FGA (Fibrinogen alpha chain), Bos taurus

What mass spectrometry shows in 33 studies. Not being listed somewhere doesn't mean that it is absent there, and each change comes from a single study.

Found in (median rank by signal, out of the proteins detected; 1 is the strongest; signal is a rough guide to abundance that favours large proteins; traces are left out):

  testis  rank 27 of 4400 (1 study)
  blood plasma  rank 8 of 220 (2 studies, 5 to 10)
  kidney  rank 81 of 5200 (1 study)
  cumulus cells  rank 64 of 2100 (1 study)
  corpus luteum  rank 70 of 1700 (1 study)
  milk (Bos mutus with Bos taurus)  rank 49 of 410 (1 study)
  arcuate nucleus  rank 180 of 4300 (1 study)
  blood serum  rank 59 of 400 (1 study)
  rumen epithelium  rank 170 of 3000 (1 study)
  anterior pituitary  rank 200 of 3800 (1 study)
  cottage cheese (microbial community with Bos taurus)  rank 88 of 700 (1 study)
  milk  rank 73 of 400 (3 studies, 31 to 95)
  kefir (microbial community with Bos taurus)  rank 84 of 390 (1 study)
  long bone  rank 41 of 90 (1 study)
  yogurt (microbial community with Bos taurus)  rank 120 of 580 (1 study)
  embryo  rank 210 of 1700 (1 study)
  foodcrust  rank 85 of 230 (1 study)
  Brie cheese (microbial community with Bos taurus)  rank 280 of 1400 (1 study)
  skeletal muscle  rank 190 of 590 (2 studies, 170 to 200)
  cerebral cortex  rank 280 of 1200 (1 study)
  sour cream (microbial community with Bos taurus)  rank 170 of 400 (1 study)
  submandibular gland  rank 530 of 3100 (1 study)
  longissimus thoracis muscle  rank 260 of 600 (1 study)
  milk somatic cells  rank 500 of 1500 (1 study)
  vitreous humor  rank 490 of 1200 (1 study)
  oocytes  rank 360 of 560 (1 study)

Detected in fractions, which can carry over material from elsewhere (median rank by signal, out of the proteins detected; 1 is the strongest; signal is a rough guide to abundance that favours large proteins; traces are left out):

  fetal bovine serum, small extracellular vesicles  rank 12 of 800 (1 study)
  endometrium, decellularized extracellular matrix  rank 30 of 1900 (1 study)
  uterine fluid, extracellular vesicles  rank 33 of 1600 (2 studies, 20 to 46)
  oviduct, decellularized extracellular matrix  rank 70 of 2500 (1 study)
  ovarian medulla, decellularized extracellular matrix  rank 70 of 2200 (1 study)
  ovarian cortex, decellularized extracellular matrix  rank 68 of 1900 (1 study)
  blood serum, filter-retained particles  rank 52 of 1100 (1 study)
  bone, guanidine HCl extract  rank 59 of 620 (1 study)
  bone, hydroxylamine extract  rank 52 of 410 (1 study)
  liver, membranes  rank 100 of 1000 (1 study)
  bone, hydroxylamine extract of residue  rank 75 of 290 (1 study)
  infant formula, extracellular vesicles  rank 120 of 480 (1 study)
  vitreous humor, extracellular vesicles  rank 180 of 970 (1 study)
  heart, mitochondria  rank 620 of 3500 (1 study)

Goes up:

  skimmed milk of mid-lactation Holstein cows; 5 days of high-intensity feed restriction vs before restriction: 1.7× (n=8)